LDHB – L-lactate dehydrogenase, Salmo salar [B5X4K4]

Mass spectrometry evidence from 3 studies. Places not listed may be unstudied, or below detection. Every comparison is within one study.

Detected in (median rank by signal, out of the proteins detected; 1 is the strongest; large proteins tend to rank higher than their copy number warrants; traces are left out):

- cerebellum: no. 35 of 9300 (1 study)
- telencephalon: no. 38 of 9700 (1 study)
- optic tectum: no. 48 of 9400 (1 study)
- medulla oblongata: no. 53 of 9100 (1 study)
- pituitary gland: no. 55 of 9400 (1 study)
- skin mucus: no. 62 of 860 (1 study)
- blood serum: no. 300 of 440 (1 study)